# transketolase (PF3D7_0610800), Plasmodium falciparum [C6KSV3]

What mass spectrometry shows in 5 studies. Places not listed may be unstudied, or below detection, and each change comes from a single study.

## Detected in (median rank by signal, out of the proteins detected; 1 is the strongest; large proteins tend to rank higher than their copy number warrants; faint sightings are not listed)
* stage V gametocytes  rank 70 of 2300 (1 study)
* cultured cells  rank 240 of 3800 (2 studies, 140 to 340)
* asexual blood stage (Plasmodium falciparum with Homo sapiens)  rank 390 of 5900 (1 study)
* cultured cells (Plasmodium falciparum with Homo sapiens)  rank 520 of 2500 (1 study)
* gametocytes  rank 1600 of 4300 (1 study)